Title: cysS – Cysteine--tRNA ligase in Zymomonas mobilis

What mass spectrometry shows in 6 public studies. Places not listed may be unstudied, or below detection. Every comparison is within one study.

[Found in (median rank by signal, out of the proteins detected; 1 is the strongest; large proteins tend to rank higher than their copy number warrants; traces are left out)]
* cultured cells: #320 of 1500 (6 studies, 260 to 360)

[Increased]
* Zymomonas mobilis ZM4 cells grown in rich medium with glucose | aerobic vs anaerobic growth, rich medium, stationary phase | 1.5x (n=3)
* Zymomonas mobilis ZM4 cultures grown anaerobically | 0.15 M isobutanol vs untreated minimal medium | 1.9x (n=4)